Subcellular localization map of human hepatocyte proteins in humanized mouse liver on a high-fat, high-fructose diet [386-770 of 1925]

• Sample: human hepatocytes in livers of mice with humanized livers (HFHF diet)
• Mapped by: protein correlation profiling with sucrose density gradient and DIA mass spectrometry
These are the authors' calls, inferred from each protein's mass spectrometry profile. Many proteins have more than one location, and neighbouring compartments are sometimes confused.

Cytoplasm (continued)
• RAF1 – RAF proto-oncogene serine/threonine-protein kinase
• RANBP1 – Ran-specific GTPase-activating protein
• RAP1GDS1 – Rap1 GTPase-GDP dissociation stimulator 1
• RAPGEF2 – Rap guanine nucleotide exchange factor 2
• RBKS – Ribokinase
• RELCH – RAB11-binding protein RELCH	annotated in UniProt as recycling endosome and Golgi
• RGN – Regucalcin
• RGP1 – RAB6A-GEF complex partner protein 2
• RIC8A – Chaperone Ric-8A
• RILPL1 – RILP-like protein 1
• RIPK1 – Receptor-interacting serine/threonine-protein kinase 1
• RNF213 – E3 ubiquitin-protein ligase RNF213
• RNF214 – RING finger protein 214
• RNF31 – E3 ubiquitin-protein ligase RNF31
• RNH1 – Ribonuclease inhibitor
• ROCK2 – Rho-associated protein kinase 2
• RPE – Ribulose-phosphate 3-epimerase
• RRM2B – Ribonucleoside-diphosphate reductase subunit M2 B
• S100A11 – Protein S100-A11
• S100A13 – Protein S100-A13
• S100A16 – Protein S100-A16
• S100A6 – Protein S100-A6
• SAE1 – SUMO-activating enzyme subunit 1	annotated in UniProt as nucleus
• SARS1 – Serine--tRNA ligase, cytoplasmic
• SCRN3 – Secernin-3
• SEPTIN11 – Septin-11
• SH2D4A – SH2 domain-containing protein 4A
• SH3BGRL – Adapter SH3BGRL
• SH3D19 – SH3 domain-containing protein 19
• SH3GL1 – Endophilin-A2
• SH3GLB2 – Endophilin-B2
• SHMT1 – Serine hydroxymethyltransferase, cytosolic
• SLK – STE20-like serine/threonine-protein kinase
• SMAD2 – Mothers against decapentaplegic homolog 2
• SMAD4 – Mothers against decapentaplegic homolog 4
• SMAP1 – Stromal membrane-associated protein 1	annotated in UniProt as cell membrane
• SMAP2 – Stromal membrane-associated protein 2
• SNUPN – Snurportin-1
• SNX15 – Sorting nexin-15
• SNX18 – Sorting nexin-18
• SNX30 – Sorting nexin-30	annotated in UniProt as early endosome membrane
• SOD1 – Superoxide dismutase [Cu-Zn]
• SOS1 – Son of sevenless homolog 1
• SPR – Sepiapterin reductase
• SRI – Sorcin
• SRP19 – Signal recognition particle 19 kDa protein
• SRP54 – Signal recognition particle subunit SRP54
• SSU72 – RNA polymerase II subunit A C-terminal domain phosphatase SSU72
• ST13 – Hsc70-interacting protein
• STAT2 – Signal transducer and activator of transcription 2
• STAT3 – Signal transducer and activator of transcription 3
• STAT5B – Signal transducer and activator of transcription 5B
• STAT6 – Signal transducer and activator of transcription 6
• STIP1 – Stress-induced-phosphoprotein 1
• STK38 – Serine/threonine-protein kinase 38
• STMN1 – Stathmin
• STUB1 – E3 ubiquitin-protein ligase CHIP
• STXBP1 – Syntaxin-binding protein 1
• SYNRG – Synergin gamma
• SZRD1 – SUZ RNA-binding domain-containing
• TAB3 – TGF-beta-activated kinase 1 and MAP3K7-binding protein 3
• TACC2 – Transforming acidic coiled-coil-containing protein 2
• TAGLN – Transgelin
• TAGLN2 – Transgelin-2
• TALDO1 – Transaldolase
• TANK – TRAF family member-associated NF-kappa-B activator
• TARS1 – Threonine--tRNA ligase 1, cytoplasmic
• TBC1D13 – TBC1 domain family member 13
• TBC1D2B – TBC1 domain family member 2B	annotated in UniProt as early endosome
• TBC1D4 – TBC1 domain family member 4
• TBCB – Tubulin-folding cofactor B
• TES – Testin
• TFE3 – Transcription factor E3
• TGM2 – Protein-glutamine gamma-glutamyltransferase 2
• THADA – tRNA (32-2'-O)-methyltransferase regulator THADA
• THOC7 – THO complex subunit 7
• THOP1 – Thimet oligopeptidase
• THUMPD1 – THUMP domain-containing protein 1
• THUMPD3 – tRNA (guanine(6)-N(2))-methyltransferase THUMP3
• TKFC – Triokinase/FMN cyclase
• TMSB4X – Thymosin beta-4
• TNFAIP2 – Tumor necrosis factor alpha-induced protein 2
• TOMM34 – Mitochondrial import receptor subunit TOM34
• TPD52L1 – Tumor protein D53
• TPT1 – Translationally-controlled tumor protein
• TRAPPC3 – Trafficking protein particle complex subunit 3	annotated in UniProt as Golgi and endoplasmic reticulum
• TRIM47 – E3 ubiquitin-protein ligase TRIM47
• TRIO – Triple functional domain protein
• TRIP6 – Thyroid receptor-interacting protein 6
• TSC2 – Tuberin
• TSC22D2 – TSC22 domain family protein 2
• TSG101 – Tumor susceptibility gene 101 protein
• TTC1 – Tetratricopeptide repeat protein 1
• TTC38 – Tetratricopeptide repeat protein 38
• TTLL12 – Tubulin--tyrosine ligase-like protein 12
• TTPAL – Alpha-tocopherol transfer protein-like
• TXN – Thioredoxin
• UAP1 – UDP-N-acetylhexosamine pyrophosphorylase
• UBA3 – NEDD8-activating enzyme E1 catalytic subunit
• UBA5 – Ubiquitin-like modifier-activating enzyme 5
• UBA6 – Ubiquitin-like modifier-activating enzyme 6
• UBE2F – NEDD8-conjugating enzyme UBE2F
• UBE2G1 – Ubiquitin-conjugating enzyme E2 G1
• UBE2K – Ubiquitin-conjugating enzyme E2 K
• UBE2L3 – Ubiquitin-conjugating enzyme E2 L3
• UBE2L6 – Ubiquitin/ISG15-conjugating enzyme E2 L6
• UBL4A – Ubiquitin-like protein 4A
• UBQLN2 – Ubiquilin-2
• UBXN1 – UBX domain-containing protein 1
• UBXN6 – UBX domain-containing protein 6
• UFD1 – Ubiquitin recognition factor in ER-associated degradation protein 1
• UROD – Uroporphyrinogen decarboxylase
• USP13 – Ubiquitin carboxyl-terminal hydrolase 13
• USP4 – Ubiquitin carboxyl-terminal hydrolase 4
• USP5 – Ubiquitin carboxyl-terminal hydrolase 5
• VARS1 – Valine--tRNA ligase
• VBP1 – Prefoldin subunit 3
• VTA1 – Vacuolar protein sorting-associated protein VTA1 homolog
• WARS1 – Tryptophan--tRNA ligase, cytoplasmic
• WASL – Actin nucleation-promoting factor WASL
• WBP2 – WW domain-binding protein 2
• XPNPEP1 – Xaa-Pro aminopeptidase 1
• YARS1 – Tyrosine--tRNA ligase, cytoplasmic
• YKT6 – Synaptobrevin homolog YKT6
• YWHAB – 14-3-3 protein beta/alpha
• YWHAE – 14-3-3 protein epsilon
• YWHAG – 14-3-3 protein gamma
• YWHAQ – 14-3-3 protein theta
• ZNRD2 – Protein ZNRD2
• ZSWIM8 – Zinc finger SWIM domain-containing protein 8

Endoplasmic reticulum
• ABHD12 – Lysophosphatidylserine lipase ABHD12
• ABHD6 – Monoacylglycerol lipase ABHD6	annotated in UniProt as late endosome membrane and lysosome
• ACSL3 – Fatty acid CoA ligase Acsl3
• ACSL5 – Long-chain-fatty-acid--CoA ligase 5
• ADAM10 – Disintegrin and metalloproteinase domain-containing protein 10	annotated in UniProt as cell membrane and Golgi
• ADPGK – ADP-dependent glucokinase	annotated in UniProt as secreted
• AGPAT2 – 1-acyl-sn-glycerol-3-phosphate acyltransferase beta
• AGPAT3 – 1-acyl-sn-glycerol-3-phosphate acyltransferase gamma
• ALDH3A2 – Aldehyde dehydrogenase family 3 member A2
• ALG1 – Chitobiosyldiphosphodolichol beta-mannosyltransferase
• ALG11 – GDP-Man:Man(3)GlcNAc(2)-PP-Dol alpha-1,2-mannosyltransferase
• ALG12 – Dol-P-Man:Man(7)GlcNAc(2)-PP-Dol alpha-1,6-mannosyltransferase
• ALG14 – UDP-N-acetylglucosamine transferase subunit ALG14
• ALG2 – Alpha-1,3/1,6-mannosyltransferase ALG2
• ALG3 – Dol-P-Man:Man(5)GlcNAc(2)-PP-Dol alpha-1,3-mannosyltransferase
• ALG6 – Dolichyl pyrophosphate Man9GlcNAc2 alpha-1,3-glucosyltransferase
• ALG8 – Dolichyl pyrophosphate Glc1Man9GlcNAc2 alpha-1,3-glucosyltransferase
• ALG9 – Alpha-1,2-mannosyltransferase ALG9
• AMFR – E3 ubiquitin-protein ligase AMFR
• ANKLE2 – Ankyrin repeat and LEM domain-containing protein 2
• ANO10 – Anoctamin-10	annotated in UniProt as cell membrane
• APMAP – Adipocyte plasma membrane-associated protein
• APOL2 – Apolipoprotein L2
• ARL6IP1 – ADP-ribosylation factor-like protein 6-interacting protein 1
• ARL6IP5 – PRA1 family protein 3
• ASPH – Aspartate beta-hydroxylase
• ATL2 – Atlastin-2
• ATL3 – Atlastin-3
• ATP13A1 – Endoplasmic reticulum transmembrane helix translocase
• ATP2A2 – Sarcoplasmic/endoplasmic reticulum calcium ATPase 2
• ATP6AP1 – V-type proton ATPase subunit S1
• B3GLCT – Beta-1,3-glucosyltransferase
• BCAP31 – B-cell receptor-associated protein 31
• BLTP2 – Bridge-like lipid transfer protein family member 2
• BNIP1 – Vesicle transport protein SEC20
• BNIP3 – BCL2/adenovirus E1B 19 kDa protein-interacting protein 3	annotated in UniProt as mitochondrion
• BOK – Bcl-2-related ovarian killer protein
• BTD – Biotinidase	annotated in UniProt as secreted and extracellular space
• CACNA2D1 – Voltage-dependent calcium channel subunit alpha-2/delta-1
• CALR – Calreticulin
• CAMLG – Guided entry of tail-anchored proteins factor CAMLG
• CANX – Calnexin
• CCDC47 – PAT complex subunit CCDC47
• CCPG1 – Cell cycle progression protein 1	annotated in UniProt as cytoplasmic granule membrane
• CDIPT – CDP-diacylglycerol--inositol 3-phosphatidyltransferase
• CDK5RAP3 – CDK5 regulatory subunit-associated protein 3
• CERS2 – Ceramide synthase 2
• CES1 – Liver carboxylesterase 1
• CHID1 – Chitinase domain-containing protein 1	annotated in UniProt as secreted and lysosome
• CHP1 – Calcineurin B homologous protein 1
• CKAP4 – Cytoskeleton-associated protein 4
• CLCC1 – Chloride channel CLIC-like protein 1
• CLPTM1 – Putative lipid scramblase CLPTM1
• CLPTM1L – Lipid scramblase CLPTM1L
• CNIH4 – Protein cornichon homolog 4
• CNPY3 – Protein canopy homolog 3
• CNPY4 – Protein canopy homolog 4	annotated in UniProt as secreted
• COLGALT1 – Procollagen galactosyltransferase 1
• COMT – Catechol O-methyltransferase	annotated in UniProt as cytoplasm and cell membrane
• CRELD1 – Protein disulfide isomerase CRELD1
• CRELD2 – Protein disulfide isomerase CRELD2
• CRTAP – Cartilage-associated protein	annotated in UniProt as secreted and extracellular space
• CYB5A – Cytochrome b5
• CYB5R3 – NADH-cytochrome b5 reductase 3
• CYP20A1 – Cytochrome P450 20A1
• CYP4F22 – Ultra-long-chain fatty acid omega-hydroxylase
• CYP51A1 – Lanosterol 14-alpha demethylase
• DCAKD – Dephospho-CoA kinase domain-containing protein
• DDRGK1 – DDRGK domain-containing protein 1
• DERL2 – Derlin-2
• DGAT1 – Diacylglycerol O-acyltransferase 1
• DGAT2 – Diacylglycerol O-acyltransferase 2
• DHCR24 – Delta(24)-sterol reductase
• DHCR7 – 7-dehydrocholesterol reductase
• DHRS7B – Dehydrogenase/reductase SDR family member 7B
• DNAJB11 – DnaJ homolog subfamily B member 11
• DNAJB12 – DnaJ homolog subfamily B member 12
• DNAJC10 – DnaJ homolog subfamily C member 10
• DPAGT1 – UDP-N-acetylglucosamine--dolichyl-phosphate N-acetylglucosaminephosphotransferase
• DPM1 – Dolichol-phosphate mannosyltransferase subunit 1
• DPM3 – Dolichol-phosphate mannosyltransferase subunit 3
• DPY19L1 – Dpy-19 like C-mannosyltransferase 1
• EBP – 3-beta-hydroxysteroid-Delta(8),Delta(7)-isomerase
• EDEM2 – ER degradation-enhancing alpha-mannosidase-like protein 2
• EDEM3 – ER degradation-enhancing alpha-mannosidase-like protein 3
• EI24 – Etoposide-induced protein 2.4 homolog
• EIF2AK3 – Eukaryotic translation initiation factor 2-alpha kinase 3
• ELMOD2 – ELMO domain-containing protein 2
• ELOVL5 – Very long chain fatty acid elongase 5
• EMC1 – ER membrane protein complex subunit 1
• EMC10 – ER membrane protein complex subunit 10
• EMC2 – ER membrane protein complex subunit 2
• EMC3 – ER membrane protein complex subunit 3
• EMC4 – ER membrane protein complex subunit 4
• EMC7 – Endoplasmic reticulum membrane protein complex subunit 7
• EMC8 – ER membrane protein complex subunit 8
• EMD – Emerin	annotated in UniProt as nucleus
• ENTPD5 – Nucleoside diphosphate phosphatase ENTPD5
• EOGT – EGF domain-specific O-linked N-acetylglucosamine transferase
• EPHX1 – Epoxide hydrolase 1
• ERAP1 – Endoplasmic reticulum aminopeptidase 1
• ERLEC1 – Endoplasmic reticulum lectin 1
• ERLIN1 – Erlin-1
• ERLIN2 – Erlin-2
• ERMP1 – Endoplasmic reticulum metallopeptidase 1
• ERO1A – ERO1-like protein alpha
• ERP29 – Endoplasmic reticulum resident protein 29
• ESYT1 – Extended synaptotagmin-1
• FADS1 – Acyl-CoA (8-3)-desaturase
• FADS3 – Fatty acid desaturase 3
• FAF2 – FAS-associated factor 2
• FDFT1 – Farnesyl-diphosphate farnesyltransferase 1
• FKBP14 – Peptidyl-prolyl cis-trans isomerase FKBP14
• FKBP2 – Peptidyl-prolyl cis-trans isomerase FKBP2
• FKBP9 – Peptidyl-prolyl cis-trans isomerase FKBP9
• GANAB – Neutral alpha-glucosidase AB
• GDAP2 – Ganglioside-induced differentiation-associated protein 2
• GDE1 – Glycerophosphodiester phosphodiesterase 1	annotated in UniProt as cell membrane and cytoplasmic vesicle membrane
• GGCX – Vitamin K-dependent gamma-carboxylase
• GHDC – GH3 domain-containing protein
• GXYLT1 – Glucoside xylosyltransferase 1
• H6PD – GDH/6PGL endoplasmic bifunctional protein
• HACD2 – Very-long-chain (3R)-3-hydroxyacyl-CoA dehydratase 2
• HACD3 – Very-long-chain (3R)-3-hydroxyacyl-CoA dehydratase 3
• HM13 – Signal peptide peptidase
• HMGCR – 3-hydroxy-3-methylglutaryl-coenzyme A reductase
• HMOX1 – Heme oxygenase 1
• HMOX2 – heme oxygenase (biliverdin-producing)
• HSD11B1 – 11-beta-hydroxysteroid dehydrogenase 1
• HSD11B2 – 11-beta-hydroxysteroid dehydrogenase type 2
• HSD17B12 – Very-long-chain 3-oxoacyl-CoA reductase
• HSP90B1 – Endoplasmin
• HSPA13 – Heat shock 70 kDa protein 13
• HSPA5 – Endoplasmic reticulum chaperone BiP
• IKBIP – Inhibitor of nuclear factor kappa-B kinase-interacting protein
• ILVBL – 2-hydroxyacyl-CoA lyase 2
• ITGB1 – Integrin beta-1	annotated in UniProt as cell membrane and cell projection
• ITPR1 – Inositol 1,4,5-trisphosphate-gated calcium channel ITPR1
• ITPR2 – Inositol 1,4,5-trisphosphate-gated calcium channel ITPR2
• KDELR2 – ER lumen protein-retaining receptor 2
• KDSR – 3-ketodihydrosphingosine reductase
• KTN1 – Kinectin
• LAMB1 – Laminin subunit beta-1	annotated in UniProt as secreted and extracellular space
• LAMC1 – Laminin subunit gamma-1	annotated in UniProt as secreted and extracellular space
• LBR – Delta(14)-sterol reductase LBR
• LCLAT1 – Lysocardiolipin acyltransferase 1
• LEMD2 – LEM domain-containing protein 2	annotated in UniProt as nucleus and cytoplasm
• LMF1 – Lipase maturation factor
• LMF2 – Lipase maturation factor 2
• LNPK – Endoplasmic reticulum junction formation protein lunapark
• LPCAT3 – Lysophospholipid acyltransferase 5
• LPGAT1 – Acyl-CoA:lysophosphatidylglycerol acyltransferase 1
• LSS – Lanosterol synthase
• MAGT1 – Dolichyl-diphosphooligosaccharide--protein glycosyltransferase subunit MAGT1
• MANBAL – Protein MANBAL
• MANF – Mesencephalic astrocyte-derived neurotrophic factor
• MBOAT7 – Membrane-bound acylglycerophosphatidylinositol O-acyltransferase MBOAT7
• MESD – LRP chaperone MESD
• MEST – Mesoderm-specific transcript homolog protein
• MIA2 – Melanoma inhibitory activity protein 2
• MIA3 – Transport and Golgi organization protein 1 homolog
• MINPP1 – Multiple inositol polyphosphate phosphatase 1
• MLEC – Malectin
• MMGT1 – ER membrane protein complex subunit 5
• MOGS – Mannosyl-oligosaccharide glucosidase
• MOSPD2 – Motile sperm domain-containing protein 2
• MSMO1 – Methylsterol monooxygenase 1
• MSRB3 – Methionine-R-sulfoxide reductase B3
• MYDGF – Myeloid-derived growth factor
• NBAS – NBAS subunit of NRZ tethering complex
• NCLN – BOS complex subunit NCLN
• NENF – Neudesin
• NFXL1 – NF-X1-type zinc finger protein NFXL1
• NPC1 – NPC intracellular cholesterol transporter 1	annotated in UniProt as late endosome membrane and lysosome
• ODR4 – Protein odr-4 homolog
• OS9 – Protein OS-9
• OSBPL8 – Oxysterol-binding protein-related protein 8
• P4HA1 – Prolyl 4-hydroxylase subunit alpha-1
• P4HA2 – Prolyl 4-hydroxylase subunit alpha-2
• P4HB – Protein disulfide-isomerase
• PARP16 – Protein mono-ADP-ribosyltransferase PARP16
• PBXIP1 – Pre-B-cell leukemia transcription factor-interacting protein 1	annotated in UniProt as cytoplasm and cytoskeleton
• PDE3B – cGMP-inhibited 3',5'-cyclic phosphodiesterase 3B
• PDIA3 – Protein disulfide-isomerase A6
• PDIA4 – Protein disulfide-isomerase A4
• PDIA5 – Protein disulfide-isomerase A5
• PDIA6 – Protein disulfide-isomerase A6
• PDZD8 – PDZ domain-containing protein 8
• PGAP1 – GPI inositol-deacylase
• PGRMC1 – Membrane-associated progesterone receptor component 1
• PGRMC2 – Membrane-associated progesterone receptor component 2
• PIGK – GPI-anchor transamidase
• PIGO – GPI ethanolamine phosphate transferase 3, catalytic subunit
• PIGS – GPI-anchor transamidase component PIGS
• PIGT – GPI-anchor transamidase component PIGT
• PIGU – GPI-anchor transamidase component PIGU
• PLOD2 – Procollagen-lysine,2-oxoglutarate 5-dioxygenase 2
• PLOD3 – Multifunctional procollagen lysine hydroxylase and glycosyltransferase LH3
• PNPLA6 – Patatin-like phospholipase domain-containing protein 6
• POFUT1 – GDP-fucose protein O-fucosyltransferase 1
• POGLUT1 – Protein O-glucosyltransferase 1
• POGLUT3 – Protein O-glucosyltransferase 3
• POMGNT2 – Protein O-linked-mannose beta-1,4-N-acetylglucosaminyltransferase 2
• PON2 – Serum paraoxonase/arylesterase 2
• POR – NADPH--cytochrome P450 reductase
• PPIB – Peptidyl-prolyl cis-trans isomerase B
• PRAF2 – PRA1 family protein 2	annotated in UniProt as endosome membrane
• PRDX4 – Peroxiredoxin-4
• PREB – Guanine nucleotide-exchange factor SEC12
• PRKCSH – Glucosidase 2 subunit beta
• PTPN1 – Tyrosine-protein phosphatase non-receptor type 1
• PTPN2 – Tyrosine-protein phosphatase non-receptor type 2
• RAB21 – Ras-related protein Rab-21
• RAB7A – Ras-related protein Rab-7a	annotated in UniProt as cytoplasmic vesicle and phagosome membrane
• RAB9A – Ras-related protein Rab-9A
• RCN1 – Reticulocalbin-1
• RCN2 – Reticulocalbin-2
• RCN3 – Reticulocalbin-3
• RDH11 – Retinol dehydrogenase 11
• RDH14 – Retinol dehydrogenase 14
• RDH5 – Retinol dehydrogenase 5
• REEP3 – Receptor expression-enhancing protein 3
• REEP6 – Receptor expression-enhancing protein 6
• RETSAT – All-trans-retinol 13,14-reductase
• RFT1 – Man(5)GlcNAc(2)-PP-dolichol translocation protein RFT1
• RHBDD1 – Rhomboid-related protein 4
• RINT1 – RAD50-interacting protein 1
• RNF170 – E3 ubiquitin-protein ligase RNF170
• RPN1 – Dolichyl-diphosphooligosaccharide--protein glycosyltransferase subunit 1
• RPN2 – Dolichyl-diphosphooligosaccharide--protein glycosyltransferase subunit 2
• RTN3 – Reticulon-3
• RTN4 – Reticulon-4
• SACM1L – Phosphatidylinositol-3-phosphatase SAC1
• SARAF – Store-operated calcium entry-associated regulatory factor
• SCAP – Sterol regulatory element-binding protein cleavage-activating protein
• SCD – Stearoyl-CoA desaturase
• SCFD2 – Sec1 family domain-containing protein 2
• SDF2 – Stromal cell-derived factor 2	annotated in UniProt as secreted
• SDF2L1 – Stromal cell-derived factor 2-like protein 1
• SEC11A – Signal peptidase complex catalytic subunit SEC11A
• SEC61A1 – Protein transport protein Sec61 subunit alpha isoform 1
• SEC61B – Protein transport protein Sec61 subunit beta
• SEC62 – Translocation protein SEC62
• SEC63 – Translocation protein SEC63 homolog
• SEL1L – Protein sel-1 homolog 1
• SERPINH1 – Serpin H1
• SIGMAR1 – Sigma non-opioid intracellular receptor 1
• SIL1 – Nucleotide exchange factor SIL1
• SLC27A3 – long-chain-fatty-acid--CoA ligase
• SLC27A4 – Long-chain fatty acid transport protein 4
• SLC33A1 – Acetyl-coenzyme A transporter 1
• SLC39A7 – Zinc transporter SLC39A7
• SLMAP – Sarcolemmal membrane-associated protein
• SMIM13 – Small integral membrane protein 13
• SPCS1 – Signal peptidase complex subunit 1